# Plasmodium falciparum PF3D7_0415400 (Coatomer subunit zeta) [Q8I1T3]

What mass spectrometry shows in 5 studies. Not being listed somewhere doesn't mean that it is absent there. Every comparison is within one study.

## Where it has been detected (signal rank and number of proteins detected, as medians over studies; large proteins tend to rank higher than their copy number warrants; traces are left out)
stage V gametocytes [no. 1000 of 2300 (1 study)]
cultured cells [no. 1500 of 3800 (2 studies, 1400 to 1600)]
gametocytes [no. 2000 of 4700 (1 study)]
asexual blood stage (Plasmodium falciparum with Homo sapiens) [no. 2500 of 5900 (1 study)]
cultured cells (Plasmodium falciparum with Homo sapiens) [no. 1700 of 2500 (1 study)]

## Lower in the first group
Plasmodium falciparum gametocytes in cultured human red blood cells | GD1 knockout vs wild type, day 3 | 1.5-fold (n=5)